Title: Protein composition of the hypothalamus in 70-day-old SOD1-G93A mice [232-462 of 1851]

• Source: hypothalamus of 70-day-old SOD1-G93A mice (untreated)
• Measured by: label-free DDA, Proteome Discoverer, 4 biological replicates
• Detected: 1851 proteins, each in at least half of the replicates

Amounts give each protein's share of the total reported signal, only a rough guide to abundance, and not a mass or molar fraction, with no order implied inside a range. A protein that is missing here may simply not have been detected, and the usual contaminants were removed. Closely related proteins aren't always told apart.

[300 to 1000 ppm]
• Abi1 – Abl interactor 1
• Acot7 – Cytosolic acyl coenzyme A thioester hydrolase
• Actr1a – Alpha-centractin
• Actr3 – Actin-related protein 3
• Ak1 – Adenylate kinase isoenzyme 1
• Aldh5a1 – Succinate-semialdehyde dehydrogenase, mitochondrial
• Aldh6a1 – Methylmalonate-semialdehyde/malonate-semialdehyde dehydrogenase [acylating], mitochondrial
• Amph – Amphiphysin
• Ank2 – Ankyrin-2
• Anp32a – Acidic leucine-rich nuclear phosphoprotein 32 family member A
• Anxa5 – Annexin A5
• Ap2a2 – AP-2 complex subunit alpha-2
• Ap2s1 – AP-2 complex subunit sigma
• Apoe – Apolipoprotein E
• Arfgap1 – ADP-ribosylation factor GTPase-activating protein 1
• Arhgdia – Rho GDP-dissociation inhibitor 1
• Arpc2 – Actin-related protein 2/3 complex subunit 2
• Asrgl1 – Isoaspartyl peptidase/L-asparaginase
• Atad3a – ATPase family AAA domain-containing protein 3A
• Atp2b2 – Plasma membrane calcium-transporting ATPase 2
• Atp5me – ATP synthase F(0) complex subunit e, mitochondrial
• Atp5mg – ATP synthase F(0) complex subunit g, mitochondrial
• Atp6v0a1 – V-type proton ATPase 116 kDa subunit a 1
• Atp6v0d1 – V-type proton ATPase subunit d 1
• Atp6v1c1 – V-type proton ATPase subunit C 1
• Atp6v1d – V-type proton ATPase subunit D
• Atp6v1g2 – V-type proton ATPase subunit G 2
• Atp6v1h – V-type proton ATPase subunit H
• Bcan – Brevican core protein
• Bcas1 – Breast carcinoma-amplified sequence 1 homolog
• Bdh1 – D-beta-hydroxybutyrate dehydrogenase, mitochondrial
• Cadm4 – Cell adhesion molecule 4
• Calr – Calreticulin
• Cand1 – Cullin-associated NEDD8-dissociated protein 1
• Canx – Calnexin
• Cap1 – Adenylyl cyclase-associated protein 1
• Capza2 – F-actin-capping protein subunit alpha-2
• Cct3 – T-complex protein 1 subunit gamma
• Cct4 – T-complex protein 1 subunit delta
• Cct7 – T-complex protein 1 subunit eta
• Cd200 – OX-2 membrane glycoprotein
• Cdc42 – Cell division control protein 42 homolog
• Cisd1 – CDGSH iron-sulfur domain-containing protein 1
• Clasp2 – CLIP-associating protein 2
• Copa – Coatomer subunit alpha
• Cotl1 – Coactosin-like protein
• Cplx2 – Complexin-2
• Cse1l – Exportin-2
• Cttn – Src substrate cortactin
• Cyrib – CYFIP-related Rac1 interactor B
• Ddah1 – N(G),N(G)-dimethylarginine dimethylaminohydrolase 1
• Ddt – D-dopachrome decarboxylase
• Dnajc5 – DnaJ homolog subfamily C member 5
• Dpp6 – A-type potassium channel modulatory protein DPP6
• Dpysl4 – Dihydropyrimidinase-related protein 4
• Dpysl5 – Dihydropyrimidinase-related protein 5
• Dstn – Destrin
• Echdc1 – Ethylmalonyl-CoA decarboxylase
• Eef1a1 – Elongation factor 1-alpha 1
• Eef1g – Elongation factor 1-gamma
• Eef2 – Elongation factor 2
• Efhd2 – EF-hand domain-containing protein D2
• Elavl1 – ELAV-like protein 1
• Enoph1 – Enolase-phosphatase E1
• Epb41l3 – Band 4.1-like protein 3
• Eps15l1 – Epidermal growth factor receptor substrate 15-like 1
• Fabp3 – Fatty acid-binding protein, heart
• Fabp5 – Fatty acid-binding protein 5
• Fasn – Fatty acid synthase
• Fh – Fumarate hydratase, mitochondrial
• Fkbp1a – Peptidyl-prolyl cis-trans isomerase FKBP1A
• Fkbp3 – Peptidyl-prolyl cis-trans isomerase FKBP3
• Fscn1 – Fascin
• Fth1 – Ferritin heavy chain
• Gad2 – Glutamate decarboxylase 2
• Gda – Guanine deaminase
• Gdi2 – Rab GDP dissociation inhibitor beta
• Gfap – Glial fibrillary acidic protein
• Ggct – Gamma-glutamylcyclotransferase
• Glo1 – Lactoylglutathione lyase
• Gnaq – Guanine nucleotide-binding protein G(q) subunit alpha
• Gpm6b – Neuronal membrane glycoprotein M6-b
• Gria2 – Glutamate receptor 2
• Gsta4 – Glutathione S-transferase A4
• Gstp1 – Glutathione S-transferase P 1
• H2ac20 – Histone H2A type 2-C
• H2az2 – Histone H2A.V
• H2bc3 – Histone H2B type 1-B
• H4c1 – Histone H4
• Hadh – Hydroxyacyl-coenzyme A dehydrogenase, mitochondrial
• Hddc2 – 5'-deoxynucleotidase HDDC2
• Hnrnpd – Heterogeneous nuclear ribonucleoprotein D0
• Hnrnpk – Heterogeneous nuclear ribonucleoprotein K
• Hpcal1 – Hippocalcin-like protein 1
• Hprt1 – Hypoxanthine-guanine phosphoribosyltransferase
• Hspa12a – Heat shock 70 kDa protein 12A
• Hspa4 – Heat shock 70 kDa protein 4
• Hspa4l – Heat shock 70 kDa protein 4L
• Hspa5 – Endoplasmic reticulum chaperone BiP
• Hspa9 – Stress-70 protein, mitochondrial
• Idh2 – Isocitrate dehydrogenase [NADP], mitochondrial
• Idh3g – Isocitrate dehydrogenase [NAD] subunit gamma 1, mitochondrial
• Igsf8 – Immunoglobulin superfamily member 8
• Inpp4a – Inositol polyphosphate-4-phosphatase type I A
• Kcnj10 – ATP-sensitive inward rectifier potassium channel 10
• Khdrbs1 – KH domain-containing, RNA-binding, signal transduction-associated protein 1
• Mag – Myelin-associated glycoprotein
• Mal2 – Protein MAL2
• Map1a – Microtubule-associated protein 1A
• Map1lc3b – Microtubule-associated protein 1 light chain 3 beta
• Map2k1 – Dual specificity mitogen-activated protein kinase kinase 1
• Map6 – Microtubule-associated protein 6
• Mapk1 – Mitogen-activated protein kinase 1
• Mapre3 – Microtubule-associated protein RP/EB family member 3
• Mtatp8 – ATP synthase F(0) complex subunit 8
• Mtpn – Myotrophin
• Myo5a – Unconventional myosin-Va
• Napb – Beta-soluble NSF attachment protein
• Napg – Gamma-soluble NSF attachment protein
• Ncald – Neurocalcin-delta
• Ncan – Neurocan core protein
• Ncdn – Neurochondrin
• Ndufa10 – NADH dehydrogenase [ubiquinone] 1 alpha subcomplex subunit 10, mitochondrial
• Ndufa12 – NADH dehydrogenase [ubiquinone] 1 alpha subcomplex subunit 12
• Ndufa13 – NADH dehydrogenase [ubiquinone] 1 alpha subcomplex subunit 13
• Ndufa2 – NADH dehydrogenase [ubiquinone] 1 alpha subcomplex subunit 2
• Ndufa8 – NADH dehydrogenase [ubiquinone] 1 alpha subcomplex subunit 8
• Ndufa9 – NADH dehydrogenase [ubiquinone] 1 alpha subcomplex subunit 9, mitochondrial
• Ndufab1 – Acyl carrier protein, mitochondrial
• Ndufb10 – NADH dehydrogenase [ubiquinone] 1 beta subcomplex subunit 10
• Ndufs1 – NADH-ubiquinone oxidoreductase 75 kDa subunit, mitochondrial
• Ndufs2 – NADH dehydrogenase [ubiquinone] iron-sulfur protein 2, mitochondrial
• Ndufs3 – NADH dehydrogenase [ubiquinone] iron-sulfur protein 3, mitochondrial
• Ndufs4 – NADH dehydrogenase [ubiquinone] iron-sulfur protein 4, mitochondrial
• Ndufv1 – NADH dehydrogenase [ubiquinone] flavoprotein 1, mitochondrial
• Ndufv2 – NADH dehydrogenase [ubiquinone] flavoprotein 2, mitochondrial
• Negr1 – Neuronal growth regulator 1
• Nme2 – Nucleoside diphosphate kinase B
• Npm1 – Nucleophosmin
• Nptn – Neuroplastin
• Nt5c – 5'(3')-deoxyribonucleotidase, cytosolic type
• Ogdh – 2-oxoglutarate dehydrogenase complex component E1
• Otub1 – Ubiquitin thioesterase OTUB1
• Oxct1 – Succinyl-CoA:3-ketoacid coenzyme A transferase 1, mitochondrial
• Palm – Paralemmin-1
• Pcbp1 – Poly(rC)-binding protein 1
• Pcmt1 – Protein-L-isoaspartate(D-aspartate) O-methyltransferase
• Pdia3 – Protein disulfide-isomerase A3
• Pdxk – Pyridoxal kinase
• Pea15 – Astrocytic phosphoprotein PEA-15
• Pfkm – ATP-dependent 6-phosphofructokinase, muscle type
• Pfn1 – Profilin-1
• Pfn2 – Profilin-2
• Pgm1 – Phosphoglucomutase-1
• Pgrmc1 – Membrane-associated progesterone receptor component 1
• Phb1 – Prohibitin 1
• Phb2 – Prohibitin-2
• Pi4ka – Phosphatidylinositol 4-kinase alpha
• Plec – Plectin
• Ppib – Peptidyl-prolyl cis-trans isomerase B
• Ppp2r1a – Serine/threonine-protein phosphatase 2A 65 kDa regulatory subunit A alpha isoform
• Ppp2r5e – Serine/threonine-protein phosphatase 2A 56 kDa regulatory subunit epsilon isoform
• Ppp3ca – Protein phosphatase 3 catalytic subunit alpha
• Ppp3r1 – Calcineurin subunit B type 1
• Prdx3 – Thioredoxin-dependent peroxide reductase, mitochondrial
• Prdx6 – Peroxiredoxin-6
• Psap – Prosaposin
• Psmd2 – 26S proteasome non-ATPase regulatory subunit 2
• Ptges3 – Prostaglandin E synthase 3
• Ptprz1 – Receptor-type tyrosine-protein phosphatase zeta
• Pura – Transcriptional activator protein Pur-alpha
• Pygb – Glycogen phosphorylase, brain form
• Pzp – Pregnancy zone protein
• Qdpr – Dihydropteridine reductase
• Rab11b – Ras-related protein Rab-11B
• Rab1a – Ras-related protein Rab-1A
• Rab2a – Ras-related protein Rab-2A
• Rab7a – Ras-related protein Rab-7a
• Ran – GTP-binding nuclear protein Ran
• Rap1a – Ras-related protein Rap-1A
• Rhoa – Transforming protein RhoA
• Rhob – Rho-related GTP-binding protein RhoB
• Rps11 – Small ribosomal subunit protein uS17
• Rps2 – Small ribosomal subunit protein uS5
• Rtn4 – Reticulon-4
• Scamp1 – Secretory carrier-associated membrane protein 1
• Scamp5 – Secretory carrier-associated membrane protein 5
• Scg2 – Secretogranin-2
• Scrn1 – Secernin-1
• Sdha – Succinate dehydrogenase [ubiquinone] flavoprotein subunit, mitochondrial
• Sec22b – Vesicle-trafficking protein SEC22b
• Septin11 – Septin-11
• Septin3 – Neuronal-specific septin-3
• Septin5 – Septin-5
• Septin6 – Septin-6
• Set – Protein SET
• Sfxn3 – Sideroflexin-3
• Sfxn5 – Sideroflexin-5
• Sirpa – Tyrosine-protein phosphatase non-receptor type substrate 1
• Slc12a5 – Solute carrier family 12 member 5
• Slc25a11 – Mitochondrial 2-oxoglutarate/malate carrier protein
• Slc25a12 – Electrogenic aspartate/glutamate antiporter SLC25A12, mitochondrial
• Slc32a1 – Vesicular inhibitory amino acid transporter
• Slc4a4 – Electrogenic sodium bicarbonate cotransporter 1
• Slc6a1 – Sodium- and chloride-dependent GABA transporter 1
• Snap91 – Clathrin coat assembly protein AP180
• Snx3 – Sorting nexin-3
• Stip1 – Stress-induced-phosphoprotein 1
• Stx1a – Syntaxin-1A
• Suclg1 – Succinate--CoA ligase [ADP/GDP-forming] subunit alpha, mitochondrial
• Sv2a – Synaptic vesicle glycoprotein 2A
• Syngr1 – Synaptogyrin-1
• Syngr3 – Synaptogyrin-3
• Tagln3 – Transgelin-3
• Tcp1 – T-complex protein 1 subunit alpha
• Tf – Serotransferrin
• Tpm3 – Tropomyosin alpha-3 chain
• Tppp3 – Tubulin polymerization-promoting protein family member 3
• Tspan2 – Tetraspanin-2
• Tubal3 – Tubulin alpha chain-like 3
• Tufm – Elongation factor Tu, mitochondrial
• Uba1 – Ubiquitin-like modifier-activating enzyme 1
• Uqcrb – Cytochrome b-c1 complex subunit 7
• Uqcrh – Cytochrome b-c1 complex subunit 6, mitochondrial
• Uqcrq – Cytochrome b-c1 complex subunit 8
• Vapb – Vesicle-associated membrane protein-associated protein B
• Vat1 – Synaptic vesicle membrane protein VAT-1 homolog
• Vat1l – Synaptic vesicle membrane protein VAT-1 homolog-like
• Vcp – Transitional endoplasmic reticulum ATPase
• Vdac3 – Non-selective voltage-gated ion channel VDAC3
• Wdr7 – WD repeat-containing protein 7